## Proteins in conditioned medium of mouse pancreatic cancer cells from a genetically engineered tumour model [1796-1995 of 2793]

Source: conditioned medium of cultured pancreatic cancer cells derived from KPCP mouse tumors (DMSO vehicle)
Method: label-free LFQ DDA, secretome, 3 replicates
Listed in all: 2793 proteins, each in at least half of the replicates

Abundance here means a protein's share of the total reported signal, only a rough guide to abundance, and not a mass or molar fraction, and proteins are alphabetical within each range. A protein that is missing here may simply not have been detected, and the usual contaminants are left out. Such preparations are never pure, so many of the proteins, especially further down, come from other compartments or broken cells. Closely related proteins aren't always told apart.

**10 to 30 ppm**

| gene | description | known location |
| --- | --- | --- |
| Abhd10 | Palmitoyl-protein thioesterase ABHD10, mitochondrial | mitochondrion |
| Abhd11 | sn-1-specific diacylglycerol lipase ABHD11 | mitochondrion |
| Acox1 | Peroxisomal acyl-coenzyme A oxidase 1 | peroxisome |
| Actr10 | Actin-related protein 10 | cytoplasm and cytoskeleton |
| Adar | Double-stranded RNA-specific adenosine deaminase | cytoplasm and nucleus |
| Add2 | Beta-adducin | cytoplasm and cytoskeleton |
| Adprh | ADP-ribosylhydrolase ARH1 |  |
| Aoc2/Aoc3 | Amine oxidase [copper-containing] 2 | cell membrane |
| Ap1s1 | AP-1 complex subunit sigma-1A | Golgi and cytoplasmic vesicle membrane |
| Arl3 | ADP-ribosylation factor-like protein 3 | Golgi and cytoplasm |
| Arpc5l | Actin-related protein 2/3 complex subunit 5-like protein | cytoplasm and cytoskeleton |
| Ash2l | Set1/Ash2 histone methyltransferase complex subunit ASH2 | nucleus |
| Atad2b | ATPase family, AAA domain containing 2B |  |
| Atg7 | Ubiquitin-like modifier-activating enzyme ATG7 | cytoplasm and preautophagosomal structure |
| Atp5f1a | ATP synthase F(1) complex subunit alpha, mitochondrial | mitochondrion and cell membrane |
| Atp6v1e1 | V-type proton ATPase subunit E 1 | apical cell membrane and cytoplasmic vesicle |
| B4galt3 | Beta-1,4-galactosyltransferase 3 | Golgi |
| Bag2 | BAG family molecular chaperone regulator 2 |  |
| Bag3 | BAG family molecular chaperone regulator 3 | nucleus and cytoplasm |
| Bcas2 | Pre-mRNA-splicing factor SPF27 | nucleus and nucleolus |
| Bola1 | BolA-like protein 1 | mitochondrion |
| Btf3l4 | Transcription factor BTF3 homolog 4 |  |
| Camk1 | Calcium/calmodulin-dependent protein kinase type 1 | cytoplasm and nucleus |
| Cask | Peripheral plasma membrane protein CASK | nucleus and cytoplasm |
| Cbr3 | Carbonyl reductase [NADPH] 3 | cytoplasm |
| Ccl7 | C-C motif chemokine 7 | secreted |
| Ccnk | Cyclin-K | nucleus |
| Cd276 | CD276 antigen | membrane |
| Chchd2 | Coiled-coil-helix-coiled-coil-helix domain-containing protein 2 | nucleus and mitochondrion |
| Cherp | Calcium homeostasis endoplasmic reticulum protein | cytoplasm and perinuclear region |
| Chst12 | Carbohydrate sulfotransferase 12 | Golgi |
| Clca3a1 | Calcium-activated chloride channel regulator 3A-1 | cell membrane |
| Clns1a | Methylosome subunit pICln | cytoplasm and cytosol |
| Cmtr1 | Cap-specific mRNA (nucleoside-2'-O-)-methyltransferase 1 | nucleus |
| Crlf3 | Cytokine receptor-like factor 3 | cytoplasm |
| Cul5 | Cullin-5 | nucleus |
| Cwc27 | Spliceosome-associated protein CWC27 homolog | nucleus |
| Dbn1 | Drebrin | cytoplasm and cell projection |
| Ddah2 | Putative hydrolase DDAH2 | cytoplasm and mitochondrion |
| Ddr1 | Epithelial discoidin domain-containing receptor 1 | cell membrane |
| Ddx3x | ATP-dependent RNA helicase DDX3X | cell membrane and nucleus |
| Dhx36 | ATP-dependent DNA/RNA helicase DHX36 | nucleus and cytoplasm |
| Dlat | Dihydrolipoyllysine-residue acetyltransferase component of pyruvate dehydrogenase complex, mitochondrial | mitochondrion |
| Dtx3l | E3 ubiquitin-protein ligase DTX3L | cytoplasm and nucleus |
| Dusp3 | Dual specificity protein phosphatase 3 | nucleus and cytoplasm |
| Ephx2 | Bifunctional epoxide hydrolase 2 | cytoplasm and peroxisome |
| Epm2aip1 | EPM2A-interacting protein 1 | endoplasmic reticulum |
| Ero1a | ERO1-like protein alpha | endoplasmic reticulum and Golgi |
| Ethe1 | Persulfide dioxygenase ETHE1, mitochondrial | cytoplasm and nucleus |
| Exosc4 | Exosome complex component RRP41 | cytoplasm and nucleus |
| Fam91a1 | Protein FAM91A1 | Golgi and cytoplasmic vesicle |
| Fam98b | Protein FAM98B | nucleus and cytoplasm |
| Fblim1 | Filamin-binding LIM protein 1 | cell junction and focal adhesion |
| Fermt2 | Fermitin family homolog 2 | cytoplasm and cell cortex |
| Fubp3 | Far upstream element (FUSE) binding protein 3 |  |
| Galk2 | N-acetylgalactosamine kinase |  |
| Gbp6 | Guanylate-binding protein 6 | cytoplasmic vesicle |
| Gbp9 | Guanylate-binding protein 9 |  |
| Ggact | Gamma-glutamylaminecyclotransferase |  |
| Gins4 | DNA replication complex GINS protein SLD5 | nucleus and chromosome |
| Git1 | ARF GTPase-activating protein GIT1 | cytoplasm and presynapse |
| Glce | D-glucuronyl C5-epimerase | Golgi |
| Glrx | Glutaredoxin-1 | cytoplasm |
| Glul | Glutamine synthetase | cytoplasm and cytosol |
| Gnpnat1 | Glucosamine 6-phosphate N-acetyltransferase | Golgi and endosome membrane |
| Grhpr | Glyoxylate reductase/hydroxypyruvate reductase |  |
| Heatr5a | HEAT repeat-containing protein 5A |  |
| Hip1 | Huntingtin-interacting protein 1 | cytoplasm and nucleus |
| Hnrnpul1 | Heterogeneous nuclear ribonucleoprotein U-like protein 1 | nucleus |
| Hsd17b10 | 3-hydroxyacyl-CoA dehydrogenase type-2 | mitochondrion |
| Hsd17b4 | Peroxisomal multifunctional enzyme type 2 | peroxisome |
| Hspbp1 | Hsp70-binding protein 1 |  |
| Ids | Iduronate 2-sulfatase | lysosome |
| Ints3 | Integrator complex subunit 3 | nucleus and cytoplasm |
| Ireb2 | Iron-responsive element-binding protein 2 | cytoplasm |
| Irf2bp2 | Interferon regulatory factor 2-binding protein 2 | cytoplasm and nucleus |
| Isg20 | Interferon-stimulated gene 20 kDa protein | nucleus and nucleolus |
| Layn | Layilin | membrane |
| Lbr | Delta(14)-sterol reductase LBR | nucleus and cytoplasm |
| Lin7c | Protein lin-7 homolog C | cell membrane and basolateral cell membrane |
| Lonp1 | Lon protease homolog, mitochondrial | mitochondrion |
| Ly75 | Lymphocyte antigen 75 | membrane |
| Ly96 | Lymphocyte antigen 96 | secreted and extracellular space |
| Macf1 | Microtubule-actin cross-linking factor 1, isoforms 1/2/3/4 | cytoplasm and cytoskeleton |
| Mapk9/Mapk10 | Mitogen-activated protein kinase 9 | cytoplasm and nucleus |
| Marcksl1 | MARCKS-related protein | cytoplasm and cytoskeleton |
| Mcts1 | Malignant T-cell-amplified sequence 1 | cytoplasm |
| Mep1a | Meprin A subunit alpha | membrane |
| Mgat4b | Alpha-1,3-mannosyl-glycoprotein 4-beta-N-acetylglucosaminyltransferase B | Golgi |
| Mob4 | MOB-like protein phocein | cytoplasm and perinuclear region |
| Morf4l2 | Mortality factor 4-like protein 2 | nucleus |
| Mpp1 | 55 kDa erythrocyte membrane protein | cell membrane and cell projection |
| Msh2 | DNA mismatch repair protein Msh2 | nucleus and chromosome |
| Msto1 | Protein misato homolog 1 | mitochondrion and cytoplasm |
| Mvd | Diphosphomevalonate decarboxylase | cytoplasm |
| Myl1/Myl3 | Myosin light chain 1/3, skeletal muscle isoform |  |
| Myrf | Myelin regulatory factor | endoplasmic reticulum and nucleus |
| Nanp | N-acylneuraminate-9-phosphatase |  |
| Ncapd2 | Condensin complex subunit 1 | nucleus and cytoplasm |
| Ncapg | Non-SMC condensin I complex, subunit G |  |
| Ndufab1 | Acyl carrier protein, mitochondrial | mitochondrion |
| Nedd4l | E3 ubiquitin-protein ligase NEDD4-like | cytoplasm and Golgi |
| Nfu1 | NFU1 iron-sulfur cluster scaffold homolog, mitochondrial | mitochondrion and cytoplasm |
| Nherf2 | Na(+)/H(+) exchange regulatory cofactor NHE-RF2 | endomembrane system and nucleus |
| Nit2 | Omega-amidase NIT2 | cytoplasm |
| Nol11 | Nucleolar protein 11 | nucleus and nucleolus |
| Npm3 | Nucleoplasmin-3 | nucleus and nucleolus |
| Nrn1 | Neuritin | cell membrane and synapse |
| Nrp1 | Neuropilin-1 | mitochondrion and cell membrane |
| Nup133 | Nuclear pore complex protein Nup133 | nucleus and nuclear pore complex |
| Nup37 | Nucleoporin Nup37 | chromosome and centromere |
| Nup50 | Nuclear pore complex protein Nup50 | nucleus and nuclear pore complex |
| Nxf1 | Nuclear RNA export factor 1 | nucleus and nucleoplasm |
| Ogfod1 | Prolyl 3-hydroxylase OGFOD1 | cytoplasm and nucleus |
| Ogt | UDP-N-acetylglucosamine--peptide N-acetylglucosaminyltransferase 110 kDa subunit | cytoplasm and nucleus |
| Omd | Osteomodulin | secreted and extracellular space |
| P3h4 | Endoplasmic reticulum protein SC65 | endoplasmic reticulum |
| Paf1 | RNA polymerase II-associated factor 1 homolog | nucleus |
| Papola/Papolb | Poly(A) polymerase alpha | nucleus |
| Pcid2 | PCI domain-containing protein 2 | cytoplasm and nucleus |
| Pck2 | Phosphoenolpyruvate carboxykinase [GTP], mitochondrial | mitochondrion |
| Pde12 | 2',5'-phosphodiesterase 12 | mitochondrion |
| Pfkp | ATP-dependent 6-phosphofructokinase, platelet type | cytoplasm |
| Pla2g15 | Lysosomal phospholipase A and acyltransferase | secreted and lysosome |
| Pla2g4a | Cytosolic phospholipase A2 | cytoplasm and Golgi |
| Plau | Urokinase-type plasminogen activator | secreted |
| Plcg1 | 1-phosphatidylinositol 4,5-bisphosphate phosphodiesterase gamma-1 | cell projection and lamellipodium |
| Pnn | Pinin | nucleus and cell junction |
| Polr2c | DNA-directed RNA polymerase II subunit RPB3 | nucleus |
| Polr2e | DNA-directed RNA polymerases I, II, and III subunit RPABC1 | nucleus and nucleolus |
| Polr2h | DNA-directed RNA polymerases I, II, and III subunit RPABC3 | nucleus and nucleolus |
| Polr2m | Polymerase (RNA) II (DNA directed) polypeptide M |  |
| Ppif | Peptidyl-prolyl cis-trans isomerase F, mitochondrial | mitochondrion |
| Prl2c3/Prl2c2 | Prolactin-2C3 | secreted and endoplasmic reticulum |
| Prp4k | Serine/threonine-protein kinase PRP4 homolog | nucleus and chromosome |
| Prpf40a | Pre-mRNA-processing factor 40 homolog A | nucleus |
| Prps1 | Ribose-phosphate pyrophosphokinase 1 |  |
| Psmg1 | Proteasome assembly chaperone 1 | cytoplasm and endoplasmic reticulum |
| Psmg4 | Proteasome assembly chaperone 4 |  |
| Pxn | Paxillin | cytoplasm and cytoskeleton |
| Pym1 | Partner of Y14 and mago | cytoplasm and nucleus |
| QNG1 | Queuosine 5'-phosphate N-glycosylase/hydrolase |  |
| Qpct | Glutaminyl-peptide cyclotransferase | secreted |
| Qtrt2 | Queuine tRNA-ribosyltransferase accessory subunit 2 | cytoplasm and mitochondrion |
| Rab34 | Ras-related protein Rab-34 | cytoplasm and Golgi |
| Rab5c | Ras-related protein Rab-5C | cell membrane and early endosome membrane |
| Rad21 | Double-strand-break repair protein rad21 homolog | nucleus and chromosome |
| Rbm17 | Splicing factor 45 | nucleus |
| Rbm25 | RNA-binding protein 25 | nucleus and cytoplasm |
| Rbm39 | RNA-binding protein 39 | nucleus |
| Rmdn3 | Regulator of microtubule dynamics protein 3 | mitochondrion and cytoplasm |
| Rnaseh2b | Ribonuclease H2 subunit B | nucleus |
| RO60 | RNA-binding protein Ro60 | cytoplasm |
| Rpa3 | Replication protein A 14 kDa subunit | nucleus |
| Rpe | Ribulose-phosphate 3-epimerase |  |
| Rpl13 | Large ribosomal subunit protein eL13 | cytoplasm |
| Rpl23 | Large ribosomal subunit protein uL14 | cytoplasm |
| Rpl31 | Large ribosomal subunit protein eL31 | cytoplasm |
| Rpl35 | Large ribosomal subunit protein uL29 | cytoplasm |
| Rpl8 | Large ribosomal subunit protein uL2 | cytoplasm |
| Rpn2 | Dolichyl-diphosphooligosaccharide--protein glycosyltransferase subunit 2 | endoplasmic reticulum |
| Rps14 | Small ribosomal subunit protein uS11 | cytoplasm and nucleus |
| Rps6 | Small ribosomal subunit protein eS6 | cytoplasm and nucleus |
| Rps9 | Small ribosomal subunit protein uS4 | cytoplasm and nucleus |
| Scly | Selenocysteine lyase | cytoplasm and cytosol |
| Scp2 | Sterol carrier protein 2 | cytoplasm and peroxisome |
| Seh1l | Nucleoporin SEH1 | chromosome and centromere |
| Septin6 | Septin-6 | cytoplasm and cytoskeleton |
| Setd3 | Actin-histidine N-methyltransferase | cytoplasm and nucleus |
| Sf3b5 | Splicing factor 3B subunit 5 | nucleus |
| Sh3pxd2b | SH3 and PX domain-containing protein 2B | cytoplasm and cell projection |
| Siae | Sialate O-acetylesterase | lysosome and cytoplasm |
| Smad4 | Mothers against decapentaplegic homolog 4 | cytoplasm and nucleus |
| Smarca4 | SWI/SNF-related matrix-associated actin-dependent regulator of chromatin subfamily A member 4 | nucleus |
| Smarca5 | SWI/SNF-related matrix-associated actin-dependent regulator of chromatin subfamily A member 5 | nucleus and chromosome |
| Smu1 | WD40 repeat-containing protein SMU1 | cytoplasm and nucleus |
| Snx3 | Sorting nexin-3 | early endosome and cytoplasmic vesicle |
| Src | Proto-oncogene tyrosine-protein kinase Src | cell membrane and mitochondrion |
| St3gal1 | CMP-N-acetylneuraminate-beta-galactosamide-alpha-2,3-sialyltransferase 1 | Golgi and secreted |
| Stam | Signal transducing adapter molecule 1 | cytoplasm and early endosome membrane |
| Stau1 | Double-stranded RNA-binding protein Staufen homolog 1 | cytoplasm and rough endoplasmic reticulum |
| Strn | Striatin | cytoplasm and membrane |
| Stub1 | E3 ubiquitin-protein ligase CHIP | cytoplasm and nucleus |
| Syne2 | Nesprin-2 | nucleus and sarcoplasmic reticulum membrane |
| Taf15 | TAF15 RNA polymerase II, TATA box binding protein (TBP)-associated factor |  |
| Tigar | Fructose-2,6-bisphosphatase TIGAR | cytoplasm and nucleus |
| Top2a | DNA topoisomerase 2-alpha | cytoplasm and nucleus |
| Tp53bp1 | TP53-binding protein 1 | nucleus and chromosome |
| Tpbg | Trophoblast glycoprotein | cell membrane |
| Tra2b | Transformer-2 protein homolog beta | nucleus |
| Uba7 | Ubiquitin-like modifier-activating enzyme 7 | cytoplasm and nucleus |
| Ube2l6 | Ubiquitin/ISG15-conjugating enzyme E2 L6 |  |
| Ube3a | Ubiquitin-protein ligase E3A | cytoplasm and nucleus |
| Ube4b | Ubiquitin conjugation factor E4 B | cytoplasm and nucleus |
| Ubr2 | E3 ubiquitin-protein ligase UBR2 | nucleus and chromosome |
| Ubxn7 | UBX domain-containing protein 7 | nucleus |
| Vps52 | Vacuolar protein sorting-associated protein 52 homolog | Golgi and endosome membrane |
| Vsig1 | V-set and immunoglobulin domain-containing protein 1 | membrane |
| Wdr43 | WD repeat-containing protein 43 | nucleus and nucleolus |
| Zfr | Zinc finger RNA-binding protein | nucleus and cytoplasm |